## Plasmodium falciparum Uncharacterized protein (PF3D7_0714200)

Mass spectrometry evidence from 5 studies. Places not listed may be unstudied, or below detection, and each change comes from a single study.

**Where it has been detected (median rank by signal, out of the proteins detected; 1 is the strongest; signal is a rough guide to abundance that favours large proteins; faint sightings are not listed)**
  gametocytes — #860 of 4300 (1 study)
  asexual blood stage (Plasmodium falciparum with Homo sapiens) — #1300 of 5900 (1 study)
  cultured cells — #1100 of 3800 (2 studies, 730 to 1500)
  cultured cells (Plasmodium falciparum with Homo sapiens) — #1400 of 2500 (1 study)

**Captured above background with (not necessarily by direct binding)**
  streptavidin pull-downs from Plasmodium falciparum PfPhIL1-BirA-GFP blood-stage parasites vs streptavidin pull-downs from Plasmodium falciparum 3D7 blood-stage parasites; PhIL1-BirA-GFP with biotin vs wild-type 3D7 with biotin: 5× (n=2)